# Bacteroides thetaiotaomicron BT_2409, Putative TonB-dependent outer membrane protein

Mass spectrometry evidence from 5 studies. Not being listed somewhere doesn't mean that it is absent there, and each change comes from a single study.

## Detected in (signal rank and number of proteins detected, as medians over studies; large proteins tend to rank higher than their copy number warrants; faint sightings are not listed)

cultured cells | #320 of 1900 (4 studies, 53 to 1200)
cultured cells (Bacteroides thetaiotaomicron with Agathobacter rectalis) | #610 of 2000 (1 study)

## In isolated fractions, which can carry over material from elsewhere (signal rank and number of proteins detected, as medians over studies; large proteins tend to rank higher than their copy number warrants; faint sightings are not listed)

cultured cells, membranes | #330 of 3200 (1 study)

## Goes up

BT1221 (G6PDH) deletion vs wild type, in whole cells of Bacteroides thetaiotaomicron VPI-5482: 1.7x (n=6)

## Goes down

egg-white protein vs glucose as sole carbon source, in Bacteroides thetaiotaomicron VPI-5482 cultures in minimal medium: 3.1x (n=3)
mucin vs glucose as sole carbon source, in Bacteroides thetaiotaomicron VPI-5482 cultures in minimal medium: 2.6x (n=3)
soy protein vs glucose as sole carbon source, in Bacteroides thetaiotaomicron VPI-5482 cultures in minimal medium: 2.9x (n=3)
yeast protein vs glucose as sole carbon source, in Bacteroides thetaiotaomicron VPI-5482 cultures in minimal medium: 4.5x (n=3)
ppGpp0 in rokA deletion vs rokA deletion alone, in whole cells of Bacteroides thetaiotaomicron VPI-5482: 1.6x (n=5)